## Proteome of human iPSC-derived skeletal muscle organoids from a control line (1 to 305 of 916)

Human induced pluripotent stem cells from a cord blood-derived control line were grown as embryoid bodies, embedded in Matrigel and guided through paraxial mesoderm and neuromesodermal stages toward fetal-like skeletal muscle organoids. The medium sequence included WNT activation, BMP inhibition, FGF2, retinoic acid, Sonic hedgehog, WNT1A and HGF. Whole organoids were extracted at day 35 of differentiation. They served as the non-dystrophic reference in a study of Duchenne muscular dystrophy patient lines.

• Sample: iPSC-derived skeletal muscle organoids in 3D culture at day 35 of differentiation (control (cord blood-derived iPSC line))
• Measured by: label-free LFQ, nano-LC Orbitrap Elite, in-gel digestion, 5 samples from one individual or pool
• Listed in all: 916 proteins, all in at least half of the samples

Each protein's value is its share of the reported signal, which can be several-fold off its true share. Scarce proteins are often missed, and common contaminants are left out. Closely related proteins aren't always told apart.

rank	gene_name	name	abundance (%)	found_in
1	H2BC13/H2BC9/H2BC15/…	Histone H2B type 1-L	6.1	5/5
2	ACTB/ACTG1	Actin, cytoplasmic 1	6.1	5/5
3	ACTC1/ACTA2/ACTG2	Actin, alpha cardiac muscle 1	5.4	5/5
4	H2AC18/H2AC11/H2AC14/…	Histone H2A type 2-A	3.7	5/5
5	TUBA1A/TUBA3D/TUBA3C/…	Tubulin alpha-1A chain	3.4	5/5
6	H3-7	Histone H3-7	2.3	5/5
7	TUBB3	Tubulin beta-3 chain	2	5/5
8	VIM	Vimentin	1.7	5/5
9	H4C1	Histone H4	1.7	5/5
10	GART	Trifunctional purine biosynthetic protein adenosine-3	1.1	4/5
11	ENO1	Alpha-enolase	1.1	5/5
12	EEF1A2	Elongation factor 1-alpha 2	1.1	5/5
13	GAPDH	Glyceraldehyde-3-phosphate dehydrogenase	1.1	5/5
14	YWHAE	14-3-3 protein epsilon	1.1	5/5
15	HNRNPA2B1	Heterogeneous nuclear ribonucleoproteins A2/B1	1	5/5
16	TUBB	Tubulin beta chain	1	5/5
17	PKM	Pyruvate kinase PKM	0.87	5/5
18	HSP90B1	Endoplasmin	0.73	5/5
19	ATP5F1B	ATP synthase F(1) complex subunit beta, mitochondrial	0.69	5/5
20	HSP90AA1	Heat shock protein HSP 90-alpha	0.62	5/5
21	CRABP1	Cellular retinoic acid-binding protein 1	0.6	5/5
22	TUBB4A	Tubulin beta-4A chain	0.57	5/5
23	HNRNPA1/HNRNPA1L2/HNRNPA1L3	Heterogeneous nuclear ribonucleoprotein A1	0.54	5/5
24	UBC/UBB	Polyubiquitin-C	0.53	5/5
25	HNRNPC	Heterogeneous nuclear ribonucleoprotein C	0.52	5/5
26	HSPA8	Heat shock cognate 71 kDa protein	0.52	5/5
27	ALDOA	Fructose-bisphosphate aldolase A	0.52	5/5
28	MARCKS	Myristoylated alanine-rich C-kinase substrate	0.48	5/5
29	HNRNPK	Heterogeneous nuclear ribonucleoprotein K	0.47	5/5
30	SFPQ	Splicing factor, proline- and glutamine-rich	0.45	5/5
31	CFL1	Cofilin-1	0.43	5/5
32	NPM1	Nucleophosmin	0.41	5/5
33	DPYSL2	Dihydropyrimidinase-related protein 2	0.37	5/5
34	PRDX1	Peroxiredoxin-1	0.36	5/5
35	INA	Alpha-internexin	0.35	5/5
36	PGK1	Phosphoglycerate kinase 1	0.35	5/5
37	HSP90AB1	Heat shock protein HSP 90-beta	0.34	5/5
38	PRDX2	Peroxiredoxin-2	0.31	5/5
39	GNB2/GNB1	Guanine nucleotide-binding protein G(I)/G(S)/G(T) subunit beta-2	0.31	5/5
40	TUBB2A	Tubulin beta-2A chain	0.31	5/5
41	ATP5F1A	ATP synthase F(1) complex subunit alpha, mitochondrial	0.3	5/5
42	CKB	Creatine kinase B-type	0.29	5/5
43	RTN3	Reticulon-3	0.28	3/5
44	PDIA3	Protein disulfide-isomerase A3	0.28	5/5
45	HSPA5	Endoplasmic reticulum chaperone BiP	0.28	5/5
46	DPYSL3	Dihydropyrimidinase-related protein 3	0.27	5/5
47	YWHAZ	14-3-3 protein zeta/delta	0.27	5/5
48	H2BC3/H2BC21/H2BC17/…	Histone H2B type 1-B	0.27	5/5
49	PDIA6	Protein disulfide-isomerase A6	0.27	5/5
50	HSPD1	60 kDa heat shock protein, mitochondrial	0.26	5/5
51	NES	Nestin	0.26	5/5
52	RPSA/RPSA2	Small ribosomal subunit protein uS2	0.26	5/5
53	HNRNPH3	Heterogeneous nuclear ribonucleoprotein H3	0.26	5/5
54	LMNB1	Lamin-B1	0.26	5/5
55	YWHAG	14-3-3 protein gamma	0.24	5/5
56	RAN	GTP-binding nuclear protein Ran	0.23	5/5
57	VDAC1	Non-selective voltage-gated ion channel VDAC1	0.23	5/5
58	HNRNPH1	Heterogeneous nuclear ribonucleoprotein H	0.23	5/5
59	LDHB	L-lactate dehydrogenase B chain	0.23	5/5
60	LDHA	L-lactate dehydrogenase A chain	0.23	5/5
61	STMN1	Stathmin	0.23	5/5
62	SRSF3	Serine/arginine-rich splicing factor 3	0.22	5/5
63	TPI1	Triosephosphate isomerase	0.22	5/5
64	NCL	Nucleolin	0.21	5/5
65	SERPINH1	Serpin H1	0.21	5/5
66	TUBB4B	Tubulin beta-4B chain	0.21	4/5
67	NONO	Non-POU domain-containing octamer-binding protein	0.21	5/5
68	HSPE1	10 kDa heat shock protein, mitochondrial	0.2	5/5
69	SRSF1	Serine/arginine-rich splicing factor 1	0.2	5/5
70	HNRNPA3	Heterogeneous nuclear ribonucleoprotein A3	0.19	5/5
71	GANAB	Neutral alpha-glucosidase AB	0.19	5/5
72	FABP7	Fatty acid-binding protein, brain	0.19	5/5
73	SRSF5	Serine/arginine-rich splicing factor 5	0.19	5/5
74	FSCN1	Fascin	0.18	5/5
75	SETSIP	Protein SETSIP	0.18	5/5
76	CRMP1	Dihydropyrimidinase-related protein 1	0.18	5/5
77	YWHAQ	14-3-3 protein theta	0.18	5/5
78	NCAM1	Neural cell adhesion molecule 1	0.17	5/5
79	PFN1	Profilin-1	0.17	5/5
80	HNRNPM	Heterogeneous nuclear ribonucleoprotein M	0.17	5/5
81	MATR3	Matrin-3	0.17	5/5
82	MYH3	Myosin-3	0.17	5/5
83	HNRNPD	Heterogeneous nuclear ribonucleoprotein D0	0.17	5/5
84	HNRNPL	Heterogeneous nuclear ribonucleoprotein L	0.16	5/5
85	HNRNPU	Heterogeneous nuclear ribonucleoprotein U	0.16	5/5
86	RCN1	Reticulocalbin-1	0.16	5/5
87	PPIA	Peptidyl-prolyl cis-trans isomerase A	0.16	4/5
88	PDIA4	Protein disulfide-isomerase A4	0.15	5/5
89	SRSF7	Serine/arginine-rich splicing factor 7	0.15	5/5
90	NEFM	Neurofilament medium polypeptide	0.15	5/5
91	GSTP1	Glutathione S-transferase P	0.15	5/5
92	RACK1	Small ribosomal subunit protein RACK1	0.15	5/5
93	PGAM1	Phosphoglycerate mutase 1	0.15	5/5
94	ELAVL1	ELAV-like protein 1	0.15	5/5
95	RPS3	Small ribosomal subunit protein uS3	0.14	5/5
96	RTN4	Reticulon-4	0.14	5/5
97	MDH2	Malate dehydrogenase, mitochondrial	0.14	5/5
98	SLC25A3	Solute carrier family 25 member 3	0.14	5/5
99	MYL1	Myosin light chain 1/3, skeletal muscle isoform	0.14	5/5
100	IDH1	Isocitrate dehydrogenase [NADP] cytoplasmic	0.14	5/5
101	DDX17	Probable ATP-dependent RNA helicase DDX17	0.14	5/5
102	DPYSL5	Dihydropyrimidinase-related protein 5	0.14	5/5
103	DBN1	Drebrin	0.14	5/5
104	PPIB	Peptidyl-prolyl cis-trans isomerase B	0.14	5/5
105	H1-4/H1-2/H1-3	Histone H1.4	0.14	5/5
106	PHB1	Prohibitin 1	0.14	5/5
107	CCT6A	T-complex protein 1 subunit zeta	0.13	5/5
108	PGRMC1	Membrane-associated progesterone receptor component 1	0.13	5/5
109	MARCKSL1	MARCKS-related protein	0.13	5/5
110	EFTUD2	116 kDa U5 small nuclear ribonucleoprotein component	0.13	5/5
111	BASP1	Brain acid soluble protein 1	0.13	5/5
112	ALDOC	Fructose-bisphosphate aldolase C	0.13	5/5
113	EIF4A2	Eukaryotic initiation factor 4A-II	0.13	5/5
114	PRDX6	Peroxiredoxin-6	0.12	5/5
115	CLU	Clusterin	0.12	5/5
116	CCT2	T-complex protein 1 subunit beta	0.12	5/5
117	BSG	Basigin	0.12	5/5
118	CLTC	Clathrin heavy chain 1	0.12	5/5
119	PEBP1	Phosphatidylethanolamine-binding protein 1	0.12	5/5
120	HSPB1	Heat shock protein beta-1	0.12	5/5
121	MAP2	Microtubule-associated protein 2	0.12	5/5
122	ILF2	Interleukin enhancer-binding factor 2	0.12	5/5
123	EEF1A1/EEF1A1P5	Elongation factor 1-alpha 1	0.12	4/5
124	SUB1	Activated RNA polymerase II transcriptional coactivator p15	0.12	5/5
125	IDH2	Isocitrate dehydrogenase [NADP], mitochondrial	0.12	5/5
126	LMNB2	Lamin-B2	0.12	5/5
127	HNRNPA0	Heterogeneous nuclear ribonucleoprotein A0	0.11	5/5
128	H2AZ2/H2AZ1	Histone H2A.V	0.11	3/5
129	PRKCSH	Glucosidase 2 subunit beta	0.11	5/5
130	FUS	RNA-binding protein FUS	0.11	5/5
131	RAB6B	Ras-related protein Rab-6B	0.11	4/5
132	TCP1	T-complex protein 1 subunit alpha	0.11	5/5
133	RAC1	Ras-related C3 botulinum toxin substrate 1	0.11	5/5
134	RAB11B/RAB11A	Ras-related protein Rab-11B	0.11	5/5
135	P4HB	Protein disulfide-isomerase	0.11	5/5
136	UBA1	Ubiquitin-like modifier-activating enzyme 1	0.11	5/5
137	CANX	Calnexin	0.1	5/5
138	GDI1	Rab GDP dissociation inhibitor alpha	0.1	5/5
139	HNRNPDL	Heterogeneous nuclear ribonucleoprotein D-like	0.1	5/5
140	EEF2	Elongation factor 2	0.1	5/5
141	RPL12	Large ribosomal subunit protein uL11	0.1	4/5
142	MYL6B	Myosin light chain 6B	0.1	5/5
143	PSMD11	26S proteasome non-ATPase regulatory subunit 11	0.1	5/5
144	NME2	Nucleoside diphosphate kinase B	0.1	5/5
145	MAP1B	Microtubule-associated protein 1B	0.1	5/5
146	RBBP4	Histone-binding protein RBBP4	0.1	5/5
147	HSPA1A/HSPA1B	Heat shock 70 kDa protein 1A	0.1	5/5
148	RUVBL1	RuvB-like 1	0.1	5/5
149	XRCC5	X-ray repair cross-complementing protein 5	0.1	5/5
150	DDX39B	Spliceosome RNA helicase DDX39B	0.1	5/5
151	NEFL	Neurofilament light polypeptide	0.1	5/5
152	HNRNPAB	Heterogeneous nuclear ribonucleoprotein A/B	0.1	5/5
153	LMAN2	Vesicular integral-membrane protein VIP36	0.099	4/5
154	RTN1	Reticulon-1	0.098	4/5
155	YWHAH	14-3-3 protein eta	0.097	5/5
156	CALR	Calreticulin	0.096	5/5
157	RUVBL2	RuvB-like 2	0.095	5/5
158	PCBP1	Poly(rC)-binding protein 1	0.095	5/5
159	CCT8	T-complex protein 1 subunit theta	0.094	5/5
160	COL18A1	Collagen alpha-1(XVIII) chain	0.094	5/5
161	GDI2	Rab GDP dissociation inhibitor beta	0.094	5/5
162	RPLP0/RPLP0P6	Large ribosomal subunit protein uL10	0.094	5/5
163	CCT7	T-complex protein 1 subunit eta	0.093	5/5
164	CCT3	T-complex protein 1 subunit gamma	0.093	5/5
165	XRCC6	X-ray repair cross-complementing protein 6	0.093	5/5
166	VDAC2	Non-selective voltage-gated ion channel VDAC2	0.093	4/5
167	DDAH2	Putative hydrolase DDAH2	0.092	5/5
168	TKT	Transketolase	0.092	5/5
169	RAB1B/RAB1C	Ras-related protein Rab-1B	0.092	4/5
170	RCN2	Reticulocalbin-2	0.09	5/5
171	EEF1D	Elongation factor 1-delta	0.089	5/5
172	VCP	Transitional endoplasmic reticulum ATPase	0.088	5/5
173	GNAS	Guanine nucleotide-binding protein G(s) subunit alpha isoforms XLas	0.087	5/5
174	GPI	Glucose-6-phosphate isomerase	0.086	5/5
175	KHSRP	Far upstream element-binding protein 2	0.086	5/5
176	PFN2	Profilin-2	0.085	4/5
177	KHDRBS1	KH domain-containing, RNA-binding, signal transduction-associated protein 1	0.085	5/5
178	DES	Desmin	0.085	5/5
179	RPS26/RPS26P11	Small ribosomal subunit protein eS26	0.084	4/5
180	CCT4	T-complex protein 1 subunit delta	0.083	5/5
181	EEF1G	Elongation factor 1-gamma	0.083	5/5
182	ENO2	Gamma-enolase	0.083	5/5
183	CALU	Calumenin	0.083	5/5
184	BANF1	Barrier-to-autointegration factor	0.081	4/5
185	STOML2	Stomatin-like protein 2, mitochondrial	0.081	5/5
186	DDB1	DNA damage-binding protein 1	0.081	5/5
187	COTL1	Coactosin-like protein	0.08	5/5
188	MACROH2A2	Core histone macro-H2A.2	0.08	5/5
189	YBX1	Y-box-binding protein 1	0.08	5/5
190	RPS7	Small ribosomal subunit protein eS7	0.079	5/5
191	RBMX/RBMXL1	RNA-binding motif protein, X chromosome	0.078	5/5
192	PRDX5	Peroxiredoxin-5, mitochondrial	0.078	5/5
193	RPS2	Small ribosomal subunit protein uS5	0.078	5/5
194	ST13/ST13P4/ST13P5	Hsc70-interacting protein	0.077	5/5
195	AARS1	Alanine--tRNA ligase, cytoplasmic	0.075	5/5
196	CAPZB	F-actin-capping protein subunit beta	0.075	5/5
197	LMNA	Prelamin-A/C	0.075	5/5
198	DPYSL4	Dihydropyrimidinase-related protein 4	0.075	5/5
199	KPNB1	Importin subunit beta-1	0.075	5/5
200	GOT2	Aspartate aminotransferase, mitochondrial	0.074	5/5
201	ATP5F1D	ATP synthase F(1) complex subunit delta, mitochondrial	0.073	3/5
202	CCT5	T-complex protein 1 subunit epsilon	0.073	5/5
203	SSBP1	Single-stranded DNA-binding protein, mitochondrial	0.073	5/5
204	HYOU1	Hypoxia up-regulated protein 1	0.072	5/5
205	EIF4A3	Eukaryotic initiation factor 4A-III	0.072	5/5
206	ACP1	Low molecular weight phosphotyrosine protein phosphatase	0.072	5/5
207	PRDX3	Thioredoxin-dependent peroxide reductase, mitochondrial	0.072	4/5
208	APMAP	Adipocyte plasma membrane-associated protein	0.071	5/5
209	TARDBP	TAR DNA-binding protein 43	0.071	5/5
210	RPS20	Small ribosomal subunit protein uS10	0.07	5/5
211	MYL11	Myosin regulatory light chain 11	0.07	5/5
212	PSMA5	Proteasome subunit alpha type-5	0.07	5/5
213	PAFAH1B3	Platelet-activating factor acetylhydrolase IB subunit alpha1	0.069	5/5
214	SRSF9	Serine/arginine-rich splicing factor 9	0.069	5/5
215	ERP29	Endoplasmic reticulum resident protein 29	0.069	5/5
216	ACTR1A	Alpha-centractin	0.068	5/5
217	VAT1	Synaptic vesicle membrane protein VAT-1 homolog	0.068	5/5
218	RPS16	Small ribosomal subunit protein uS9	0.068	5/5
219	PARK7	Parkinson disease protein 7	0.067	5/5
220	IGF2BP3	Insulin-like growth factor 2 mRNA-binding protein 3	0.067	5/5
221	FUBP1	Far upstream element-binding protein 1	0.066	5/5
222	YWHAB	14-3-3 protein beta/alpha	0.066	5/5
223	DYNC1H1	Cytoplasmic dynein 1 heavy chain 1	0.066	5/5
224	SRP72	Signal recognition particle subunit SRP72	0.065	4/5
225	HNRNPR	Heterogeneous nuclear ribonucleoprotein R	0.064	5/5
226	ANXA5	Annexin A5	0.063	5/5
227	RPS25	Small ribosomal subunit protein eS25	0.063	4/5
228	DARS1	Aspartate--tRNA ligase, cytoplasmic	0.063	5/5
229	PSMC2	26S proteasome regulatory subunit 7	0.063	5/5
230	SLC16A1	Monocarboxylate transporter 1	0.063	5/5
231	ATP5PD	ATP synthase peripheral stalk subunit d, mitochondrial	0.062	5/5
232	MYH10	Myosin-10	0.062	5/5
233	RPL8	Large ribosomal subunit protein uL2	0.062	4/5
234	P4HA1	Prolyl 4-hydroxylase subunit alpha-1	0.062	5/5
235	SOD1	Superoxide dismutase [Cu-Zn]	0.062	5/5
236	STIP1	Stress-induced-phosphoprotein 1	0.062	5/5
237	CBX3	Chromobox protein homolog 3	0.061	5/5
238	THRAP3	Thyroid hormone receptor-associated protein 3	0.061	5/5
239	SPTAN1	Spectrin alpha chain, non-erythrocytic 1	0.06	5/5
240	RPN1	Dolichyl-diphosphooligosaccharide--protein glycosyltransferase subunit 1	0.06	5/5
241	EIF4A1	Eukaryotic initiation factor 4A-I	0.06	4/5
242	AHCY	Adenosylhomocysteinase	0.06	5/5
243	NAP1L1	Nucleosome assembly protein 1-like 1	0.059	5/5
244	MACROH2A1	Core histone macro-H2A.1	0.059	5/5
245	NIPSNAP1	Protein NipSnap homolog 1	0.059	5/5
246	NAP1L4	Nucleosome assembly protein 1-like 4	0.059	5/5
247	EIF5A	Eukaryotic translation initiation factor 5A-1	0.059	4/5
248	MSN	Moesin	0.058	5/5
249	UBE2V2	Ubiquitin-conjugating enzyme E2 variant 2	0.058	5/5
250	IMMT	MICOS complex subunit MIC60	0.058	5/5
251	GNAI2	Guanine nucleotide-binding protein G(i) subunit alpha-2	0.058	5/5
252	LGALS1	Galectin-1	0.058	5/5
253	C1QBP	Complement component 1 Q subcomponent-binding protein, mitochondrial	0.058	4/5
254	CAP2	Adenylyl cyclase-associated protein 2	0.057	5/5
255	UCHL1	Ubiquitin carboxyl-terminal hydrolase isozyme L1	0.057	5/5
256	RBM14	RNA-binding protein 14	0.057	5/5
257	PSAT1	Phosphoserine aminotransferase	0.057	5/5
258	RPL3	Large ribosomal subunit protein uL3	0.057	5/5
259	UQCRFS1/UQCRFS1P1	Cytochrome b-c1 complex subunit Rieske, mitochondrial	0.056	5/5
260	UBE2N/UBE2NL	Ubiquitin-conjugating enzyme E2 N	0.056	5/5
261	PSMA6	Proteasome subunit alpha type-6	0.056	4/5
262	CAPZA1	F-actin-capping protein subunit alpha-1	0.056	5/5
263	PGD	6-phosphogluconate dehydrogenase, decarboxylating	0.056	5/5
264	PTBP1	Polypyrimidine tract-binding protein 1	0.055	5/5
265	PPP2R1A	Serine/threonine-protein phosphatase 2A 65 kDa regulatory subunit A alpha isoform	0.055	5/5
266	RPS14	Small ribosomal subunit protein uS11	0.055	5/5
267	NSFL1C	NSFL1 cofactor p47	0.055	5/5
268	PSMA7	Proteasome subunit alpha type-7	0.055	5/5
269	ELAVL4	ELAV-like protein 4	0.055	5/5
270	CBX1	Chromobox protein homolog 1	0.055	5/5
271	HSPA9	Stress-70 protein, mitochondrial	0.055	5/5
272	AK2	Adenylate kinase 2, mitochondrial	0.054	5/5
273	ACTN4	Actinin alpha 4	0.054	5/5
274	PSMB6	Proteasome subunit beta type-6	0.054	4/5
275	SNRPD3	Small nuclear ribonucleoprotein Sm D3	0.054	5/5
276	ARHGDIA	Rho GDP-dissociation inhibitor 1	0.054	5/5
277	IGF2BP1	Insulin-like growth factor 2 mRNA-binding protein 1	0.054	5/5
278	PSMA1	Proteasome subunit alpha type-1	0.053	5/5
279	GNAO1	Guanine nucleotide-binding protein G(o) subunit alpha	0.053	5/5
280	PA2G4	Proliferation-associated protein 2G4	0.053	5/5
281	TRIM28	Transcription intermediary factor 1-beta	0.053	5/5
282	TAGLN3	Transgelin-3	0.053	5/5
283	HSPG2	Basement membrane-specific heparan sulfate proteoglycan core protein	0.053	5/5
284	HSD17B4	Peroxisomal multifunctional enzyme type 2	0.053	5/5
285	ATP5ME	ATP synthase F(0) complex subunit e, mitochondrial	0.053	4/5
286	SEPTIN7	Septin-7	0.052	5/5
287	SLC2A1	Solute carrier family 2, facilitated glucose transporter member 1	0.052	5/5
288	TRAP1	Heat shock protein 75 kDa, mitochondrial	0.052	5/5
289	RPS18	Small ribosomal subunit protein uS13	0.052	4/5
290	DHX9	ATP-dependent RNA helicase A	0.051	5/5
291	PRDX4	Peroxiredoxin-4	0.051	5/5
292	PHGDH	D-3-phosphoglycerate dehydrogenase	0.051	5/5
293	NUDT21	Cleavage and polyadenylation specificity factor subunit 5	0.051	5/5
294	ATP1A1	Sodium/potassium-transporting ATPase subunit alpha-1	0.051	5/5
295	SEPTIN2	Septin-2	0.051	5/5
296	CLIC1	Chloride intracellular channel protein 1	0.051	5/5
297	ANXA2/ANXA2P2	Annexin A2	0.051	5/5
298	SEPTIN11	Septin-11	0.051	5/5
299	ATP5PO	ATP synthase peripheral stalk subunit OSCP, mitochondrial	0.05	5/5
300	MAPRE1	Microtubule-associated protein RP/EB family member 1	0.05	5/5
301	RPL15	Large ribosomal subunit protein eL15	0.05	4/5
302	RAB7A	Ras-related protein Rab-7a	0.049	5/5
303	RPS11	Small ribosomal subunit protein uS17	0.049	4/5
304	RTCB	RNA-splicing ligase RtcB homolog	0.049	5/5
305	CYB5R3	NADH-cytochrome b5 reductase 3	0.049	5/5

Neuronal proteins rank high, including beta-III tubulin, alpha-internexin, the dihydropyrimidinase-related proteins 2 and 3, and drebrin. This reflects the neural lineage that arises from neuromesodermal progenitors in these organoids. The organoids were embedded in Matrigel, a mouse basement-membrane extract, so some extracellular matrix signal may come from the scaffold rather than the cells. The five replicates are repeat cultures of one control line from a single donor, so they do not capture variation between individuals.